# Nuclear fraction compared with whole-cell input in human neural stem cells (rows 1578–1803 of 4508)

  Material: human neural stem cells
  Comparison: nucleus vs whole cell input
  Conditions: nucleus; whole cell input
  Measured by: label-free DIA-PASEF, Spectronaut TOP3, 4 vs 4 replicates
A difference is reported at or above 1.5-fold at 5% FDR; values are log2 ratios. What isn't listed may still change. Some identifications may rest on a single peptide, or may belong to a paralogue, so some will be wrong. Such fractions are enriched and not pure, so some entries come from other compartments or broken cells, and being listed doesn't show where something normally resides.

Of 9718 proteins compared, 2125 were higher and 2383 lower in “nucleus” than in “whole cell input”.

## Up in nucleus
PLRG1 (Pleiotropic regulator 1): +1.5, 4/4 agree; PHF10 (PHD finger protein 10): +1.5, 4/4 agree; LRRC17 (Leucine-rich repeat-containing protein 17): +1.5, 3/3 agree; DCAF13 (DDB1- and CUL4-associated factor 13): +1.5, 4/4 agree; ZNF22 (Zinc finger protein 22): +1.5, 4/4 agree; ZNF217 (Zinc finger protein 217): +1.5, 4/4 agree; DAZAP1 (DAZ-associated protein 1): +1.5, 4/4 agree; CELF2 (CUGBP Elav-like family member 2): +1.5, 4/4 agree; TIGD4 (Tigger transposable element-derived protein 4): +1.5, 4/4 agree; FBXL4 (F-box/LRR-repeat protein 4): +1.5, 2/2 agree; RBBP6 (E3 ubiquitin-protein ligase RBBP6): +1.5, 4/4 agree; MERTK (Tyrosine-protein kinase Mer): +1.5, 4/4 agree; KIF2C (Kinesin-like protein KIF2C): +1.5, 4/4 agree; SMARCAL1 (SWI/SNF-related matrix-associated actin-dependent regulator of chromatin subfamily A-like protein 1): +1.5, 4/4 agree; NFYA (Nuclear transcription factor Y subunit alpha): +1.5, 4/4 agree; TIA1 (Cytotoxic granule associated RNA binding protein TIA1): +1.5, 4/4 agree; KAT6A (Histone acetyltransferase KAT6A): +1.5, 4/4 agree; HMG20B (SWI/SNF-related matrix-associated actin-dependent regulator of chromatin subfamily E member 1-related): +1.5, 4/4 agree; DDX39B (Spliceosome RNA helicase DDX39B): +1.5, 4/4 agree; SPECC1L (Cytospin-A): +1.5, 4/4 agree; IK (Protein Red): +1.5, 4/4 agree.
CADM2 (Cell adhesion molecule 2): +1.5, 4/4 agree; ARB2A (Cotranscriptional regulator ARB2A): +1.5, 4/4 agree; PRR12 (Proline-rich protein 12): +1.5, 4/4 agree; MEIS3P2 (Putative homeobox protein Meis3-like 2): +1.5, 4/4 agree; DHX9 (ATP-dependent RNA helicase A): +1.5, 4/4 agree; SERF2 (Small EDRK-rich factor 2): +1.5, 4/4 agree; CENPP (Centromere protein P): +1.5, 4/4 agree; DNAJC17 (DnaJ homolog subfamily C member 17): +1.5, 4/4 agree; ZFP64 (Zinc finger protein 64): +1.5, 4/4 agree; MSANTD4 (Myb/SANT-like DNA-binding domain-containing protein 4): +1.5, 4/4 agree; INTS14 (Integrator complex subunit 14): +1.5, 4/4 agree; FBXO28 (F-box only protein 28): +1.5, 4/4 agree; ZNF219 (Zinc finger protein 219): +1.5, 4/4 agree; RBBP4 (Histone-binding protein RBBP4): +1.5, 4/4 agree; ZBTB46 (Zinc finger and BTB domain-containing protein 46): +1.5, 4/4 agree; ORC5 (Origin recognition complex subunit 5): +1.5, 4/4 agree; KRR1 (KRR1 small subunit processome component homolog): +1.5, 4/4 agree; COIL (Coilin): +1.5, 4/4 agree; CYP4B1 (Cytochrome P450 4B1): +1.5, 2/2 agree; ADAR (Double-stranded RNA-specific adenosine deaminase): +1.5, 4/4 agree; ARHGAP42 (Rho GTPase-activating protein 42): +1.5, 4/4 agree.
BRCA1 (Breast cancer type 1 susceptibility protein): +1.5, 4/4 agree; SIX3 (Homeobox protein SIX3): +1.5, 4/4 agree; KCTD18 (BTB/POZ domain-containing protein KCTD18): +1.5, 4/4 agree; ZNF423 (Zinc finger protein 423): +1.5, 4/4 agree; AHDC1 (Transcription factor Gibbin): +1.5, 4/4 agree; MRPL28 (Large ribosomal subunit protein bL28m): +1.5, 4/4 agree; SS18 (Protein SSXT): +1.5, 4/4 agree; OTUD3 (OTU domain-containing protein 3): +1.5, 4/4 agree; NOL10 (Nucleolar protein 10): +1.5, 4/4 agree; SCAF11 (Protein SCAF11): +1.5, 4/4 agree; SNRPB (Small nuclear ribonucleoprotein-associated proteins B and B'): +1.5, 4/4 agree; TMPO (Lamina-associated polypeptide 2, isoform alpha): +1.5, 4/4 agree; TAF1 (Transcription initiation factor TFIID subunit 1): +1.5, 4/4 agree; SPIN3 (Spindlin-3): +1.5, 4/4 agree; PHC2 (Polyhomeotic-like protein 2): +1.5, 4/4 agree; RBL2 (Retinoblastoma-like protein 2): +1.5, 3/3 agree; RRP1 (Ribosomal RNA processing protein 1 homolog A): +1.5, 4/4 agree; KANSL3 (KAT8 regulatory NSL complex subunit 3): +1.5, 4/4 agree; TAF11 (Transcription initiation factor TFIID subunit 11): +1.5, 4/4 agree; MXD4 (Max dimerization protein 4): +1.5, 4/4 agree; NSMCE2 (E3 SUMO-protein ligase NSE2): +1.5, 4/4 agree.
HP1BP3 (Heterochromatin protein 1-binding protein 3): +1.5, 4/4 agree; THRAP3 (Thyroid hormone receptor-associated protein 3): +1.5, 4/4 agree; IFI16 (Gamma-interferon-inducible protein 16): +1.5, 4/4 agree; RPA3 (Replication protein A 14 kDa subunit): +1.5, 4/4 agree; CXXC5 (CXXC-type zinc finger protein 5): +1.5, 4/4 agree; NGDN (Neuroguidin): +1.5, 4/4 agree; NFYB (Nuclear transcription factor Y subunit beta): +1.5, 4/4 agree; FOXK2 (Forkhead box protein K2): +1.5, 4/4 agree; SNRPF (Small nuclear ribonucleoprotein F): +1.5, 4/4 agree; CASKIN1 (Caskin-1): +1.5, 4/4 agree; NR2F2 (COUP transcription factor 2): +1.5, 4/4 agree; PAX7 (Paired box protein Pax-7): +1.5, 2/2 agree; HMGXB3 (HMG domain-containing protein 3): +1.5, 4/4 agree; JAM2 (Junctional adhesion molecule B): +1.5, 4/4 agree; PARD3B (Partitioning defective 3 homolog B): +1.5, 4/4 agree; TERF1 (Telomeric repeat-binding factor 1): +1.5, 4/4 agree; PWWP2B (PWWP domain-containing protein 2B): +1.5, 4/4 agree; TIGD1 (Tigger transposable element-derived protein 1): +1.5, 4/4 agree; WDR5 (WD repeat-containing protein 5): +1.5, 4/4 agree; CUX1 (Homeobox protein cut-like 1): +1.5, 4/4 agree; LMTK2 (Serine/threonine-protein kinase LMTK2): +1.5, 4/4 agree.
ORC4 (Origin recognition complex subunit 4): +1.5, 4/4 agree; CYP20A1 (Cytochrome P450 20A1): +1.5, 4/4 agree; POLB (DNA polymerase beta): +1.5, 4/4 agree; CDC26 (Anaphase-promoting complex subunit CDC26): +1.5, 4/4 agree; ZFR (Zinc finger RNA-binding protein): +1.5, 4/4 agree; G2E3 (G2/M phase-specific E3 ubiquitin-protein ligase): +1.5, 4/4 agree; SUPT20H (Transcription factor SPT20 homolog): +1.5, 4/4 agree; ZFTA (Zinc finger translocation-associated protein): +1.5, 4/4 agree; SNU13 (NHP2-like protein 1): +1.5, 4/4 agree; H1-0 (Histone H1.0): +1.5, 4/4 agree; MRTO4 (mRNA turnover protein 4 homolog): +1.5, 4/4 agree; AIF1L (Allograft inflammatory factor 1-like): +1.5, 4/4 agree; SON (Protein SON): +1.5, 4/4 agree; SMU1 (WD40 repeat-containing protein SMU1): +1.5, 4/4 agree; RBM25 (RNA-binding protein 25): +1.5, 4/4 agree; DDX42 (ATP-dependent RNA helicase DDX42): +1.5, 4/4 agree; ZBTB44 (Zinc finger and BTB domain-containing protein 44): +1.5, 4/4 agree; MAFF (Transcription factor MafF): +1.5, 4/4 agree; GAS7 (Growth arrest-specific protein 7): +1.5, 4/4 agree; ANAPC5 (Anaphase-promoting complex subunit 5): +1.5, 4/4 agree; FHOD3 (FH1/FH2 domain-containing protein 3): +1.5, 4/4 agree.
KLF16 (Krueppel-like factor 16): +1.5, 4/4 agree; CCHCR1 (Coiled-coil alpha-helical rod protein 1): +1.5, 3/3 agree; LIG4 (DNA ligase 4): +1.5, 4/4 agree; SGF29 (SAGA-associated factor 29): +1.5, 4/4 agree; FOXJ3 (Forkhead box protein J3): +1.5, 4/4 agree; E4F1 (Transcription factor E4F1): +1.5, 4/4 agree; MYO5C (Unconventional myosin-Vc): +1.5, 4/4 agree; AKAP11 (A-kinase anchor protein 11): +1.5, 4/4 agree.

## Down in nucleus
ARL1 (ADP-ribosylation factor-like protein 1): -1.5, 4/4 agree; PPCS (Phosphopantothenate--cysteine ligase): -1.5, 4/4 agree; TCP1 (T-complex protein 1 subunit alpha): -1.5, 4/4 agree; DDAH1 (N(G),N(G)-dimethylarginine dimethylaminohydrolase 1): -1.5, 4/4 agree; UBE2L3 (Ubiquitin-conjugating enzyme E2 L3): -1.5, 4/4 agree; IPO13 (Importin-13): -1.5, 3/3 agree; ACSF3 (Malonate--CoA ligase ACSF3, mitochondrial): -1.5, 4/4 agree; NFKBIE (NF-kappa-B inhibitor epsilon): -1.5, 3/3 agree; HDAC7 (Histone deacetylase 7): -1.5, 4/4 agree; PAFAH1B1 (Platelet-activating factor acetylhydrolase IB subunit beta): -1.5, 4/4 agree; ARHGEF10 (Rho guanine nucleotide exchange factor 10): -1.5, 4/4 agree; PSMD11 (26S proteasome non-ATPase regulatory subunit 11): -1.5, 4/4 agree; VCL (Vinculin): -1.5, 4/4 agree; CPOX (Oxygen-dependent coproporphyrinogen-III oxidase, mitochondrial): -1.5, 4/4 agree.
RABEP1 (Rab GTPase-binding effector protein 1): -1.5, 4/4 agree; GARS1 (Glycine--tRNA ligase): -1.5, 4/4 agree; SOD1 (Superoxide dismutase [Cu-Zn]): -1.5, 4/4 agree; GALE (UDP-glucose 4-epimerase): -1.5, 4/4 agree; MARS1 (Methionine--tRNA ligase, cytoplasmic): -1.5, 4/4 agree; ACADSB (Short/branched chain specific acyl-CoA dehydrogenase, mitochondrial): -1.5, 4/4 agree; FSTL1 (Follistatin-related protein 1): -1.5, 4/4 agree; ZYG11B (Protein zyg-11 homolog B): -1.5, 4/4 agree; MAP2K2 (Dual specificity mitogen-activated protein kinase kinase 2): -1.5, 4/4 agree; CRABP2 (Cellular retinoic acid-binding protein 2): -1.5, 4/4 agree; SEPTIN3 (Neuronal-specific septin-3): -1.4, 4/4 agree; DCXR (L-xylulose reductase): -1.4, 4/4 agree; GNE (Bifunctional UDP-N-acetylglucosamine 2-epimerase/N-acetylmannosamine kinase): -1.4, 4/4 agree; PAK1 (Serine/threonine-protein kinase PAK 1): -1.4, 4/4 agree.
DERA (Deoxyribose-phosphate aldolase): -1.4, 4/4 agree; PRTFDC1 (Phosphoribosyltransferase domain-containing protein 1): -1.4, 4/4 agree; IQGAP2 (Ras GTPase-activating-like protein IQGAP2): -1.4, 4/4 agree; PRDX5 (Peroxiredoxin-5, mitochondrial): -1.4, 4/4 agree; ABRACL (Costars family protein ABRACL): -1.4, 4/4 agree; RPS4X (Small ribosomal subunit protein eS4, X isoform): -1.4, 4/4 agree; CMIP (C-Maf-inducing protein): -1.4, 4/4 agree; FMC1 (Protein FMC1 homolog): -1.4, 4/4 agree; NDRG3 (Protein NDRG3): -1.4, 4/4 agree; TAX1BP1 (Tax1-binding protein 1): -1.4, 4/4 agree; CYRIA (CYFIP-related Rac1 interactor A): -1.4, 4/4 agree; CCDC22 (Coiled-coil domain-containing protein 22): -1.4, 4/4 agree; SERPINB9 (Serpin B9): -1.4, 4/4 agree; GCDH (Glutaryl-CoA dehydrogenase, mitochondrial): -1.4, 4/4 agree.
MMS19 (MMS19 nucleotide excision repair protein homolog): -1.4, 4/4 agree; UBR5 (E3 ubiquitin-protein ligase UBR5): -1.4, 4/4 agree; MAN2B1 (Lysosomal alpha-mannosidase): -1.4, 4/4 agree; FLAD1 (FAD synthase): -1.4, 4/4 agree; ACP1 (Low molecular weight phosphotyrosine protein phosphatase): -1.4, 4/4 agree; SESTD1 (SEC14 domain and spectrin repeat-containing protein 1): -1.4, 4/4 agree; CRTC2 (CREB-regulated transcription coactivator 2): -1.4, 4/4 agree; GAN (Gigaxonin): -1.4, 4/4 agree; CZIB (CXXC motif containing zinc binding protein): -1.4, 4/4 agree; HIBCH (3-hydroxyisobutyryl-CoA hydrolase, mitochondrial): -1.4, 4/4 agree; TPP2 (Tripeptidyl-peptidase 2): -1.4, 4/4 agree; TXNDC5 (Thioredoxin domain-containing protein 5): -1.4, 4/4 agree; FAIM (Fas apoptotic inhibitory molecule 1): -1.4, 3/3 agree; ECI2 (Enoyl-CoA delta isomerase 2): -1.4, 4/4 agree.
COQ6 (Ubiquinone biosynthesis monooxygenase COQ6, mitochondrial): -1.4, 4/4 agree; GFM2 (Ribosome-releasing factor 2, mitochondrial): -1.4, 4/4 agree; CAMK1 (Calcium/calmodulin-dependent protein kinase type 1): -1.4, 4/4 agree; UBL4A (Ubiquitin-like protein 4A): -1.4, 4/4 agree; SH3GLB2 (Endophilin-B2): -1.4, 4/4 agree; CARM1 (Histone-arginine methyltransferase CARM1): -1.4, 4/4 agree; HMCN1 (Hemicentin-1): -1.4, 4/4 agree; GLA (Alpha-galactosidase A): -1.4, 4/4 agree; PPP1R7 (Protein phosphatase 1 regulatory subunit 7): -1.4, 4/4 agree; GPN2 (GPN-loop GTPase 2): -1.4, 4/4 agree; RAB28 (Ras-related protein Rab-28): -1.4, 4/4 agree; DDT (D-dopachrome decarboxylase): -1.4, 3/3 agree; TK1 (Thymidine kinase, cytosolic): -1.4, 4/4 agree; TAGLN (Transgelin): -1.4, 4/4 agree.
RCN2 (Reticulocalbin-2): -1.4, 4/4 agree; IAH1 (Isoamyl acetate-hydrolyzing esterase 1 homolog): -1.4, 4/4 agree; CAMKMT (Calmodulin-lysine N-methyltransferase): -1.4, 4/4 agree; CRLF3 (Cytokine receptor-like factor 3): -1.4, 4/4 agree; TSC1 (Hamartin): -1.4, 4/4 agree; CNPY4 (Protein canopy homolog 4): -1.4, 4/4 agree; PMPCA (Mitochondrial-processing peptidase subunit alpha): -1.4, 4/4 agree; PPP4R3B (Serine/threonine-protein phosphatase 4 regulatory subunit 3B): -1.4, 4/4 agree; TP53I3 (Quinone oxidoreductase PIG3): -1.4, 4/4 agree; OSGEP (tRNA N6-adenosine threonylcarbamoyltransferase): -1.4, 4/4 agree; ALDOC (Fructose-bisphosphate aldolase C): -1.4, 4/4 agree; AIMP2 (Aminoacyl tRNA synthase complex-interacting multifunctional protein 2): -1.4, 4/4 agree; PANK1 (Pantothenate kinase 1): -1.4, 4/4 agree; PAIP1 (Polyadenylate-binding protein-interacting protein 1): -1.4, 4/4 agree.
DDAH2 (Putative hydrolase DDAH2): -1.4, 4/4 agree; RELA (Transcription factor p65): -1.4, 4/4 agree; TBC1D17 (TBC1 domain family member 17): -1.4, 4/4 agree; DUS2 (tRNA-dihydrouridine(20) synthase [NAD(P)+]-like): -1.4, 4/4 agree; PFDN5 (Prefoldin subunit 5): -1.4, 4/4 agree; RPUSD2 (Pseudouridylate synthase RPUSD2): -1.4, 4/4 agree; HEATR6 (HEAT repeat-containing protein 6): -1.4, 4/4 agree; TST (Thiosulfate sulfurtransferase): -1.4, 4/4 agree; ATG4C (Cysteine protease ATG4C): -1.4, 4/4 agree; TSC22D2 (TSC22 domain family protein 2): -1.4, 4/4 agree; NHLRC2 (NHL repeat-containing protein 2): -1.4, 4/4 agree; NIF3L1 (NIF3-like protein 1): -1.4, 4/4 agree; PCBD1 (Pterin-4-alpha-carbinolamine dehydratase): -1.4, 4/4 agree; DHRS1 (Dehydrogenase/reductase SDR family member 1): -1.4, 4/4 agree.
YKT6 (Synaptobrevin homolog YKT6): -1.4, 4/4 agree; NQO2 (Ribosyldihydronicotinamide dehydrogenase [quinone]): -1.4, 4/4 agree; ZNF670 (Zinc finger protein 670): -1.4, 4/4 agree; NXN (Nucleoredoxin): -1.4, 4/4 agree; NUDT14 (Uridine diphosphate glucose pyrophosphatase NUDT14): -1.4, 4/4 agree; AASDHPPT (L-aminoadipate-semialdehyde dehydrogenase-phosphopantetheinyl transferase): -1.4, 4/4 agree; TLN1 (Talin-1): -1.4, 4/4 agree; CNTLN (Centlein): -1.4, 4/4 agree; GFER (FAD-linked sulfhydryl oxidase ALR): -1.4, 4/4 agree; SEC24D (Protein transport protein Sec24D): -1.4, 4/4 agree; QTRT1 (Queuine tRNA-ribosyltransferase catalytic subunit 1): -1.4, 4/4 agree; MAP2K4 (Dual specificity mitogen-activated protein kinase kinase 4): -1.4, 4/4 agree; ARHGAP1 (Rho GTPase-activating protein 1): -1.4, 4/4 agree; AP3S1 (AP-3 complex subunit sigma-1): -1.4, 4/4 agree.
TARS3 (Threonine--tRNA ligase 2, cytoplasmic): -1.4, 4/4 agree.